Francisella tularensis FTN_0850 Transcriptional regulator

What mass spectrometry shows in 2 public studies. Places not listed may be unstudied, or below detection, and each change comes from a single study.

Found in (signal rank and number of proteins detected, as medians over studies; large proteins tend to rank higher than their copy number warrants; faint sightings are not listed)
- cultured cells [rank 860 of 1300 (1 study)]

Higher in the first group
- lpxD1 null mutant vs wild type, both at 18 °C — membrane-enriched fraction of Francisella tularensis subsp. novicida U112 cultures — 1.8-fold (n=3)
- lpxD1 null mutant vs wild type, both at 21 °C — membrane-enriched fraction of Francisella tularensis subsp. novicida U112 cultures — 1.7-fold (n=3)
- lpxL null mutant vs wild type, both at 21 °C — membrane-enriched fraction of Francisella tularensis subsp. novicida U112 cultures — 1.5-fold (n=3)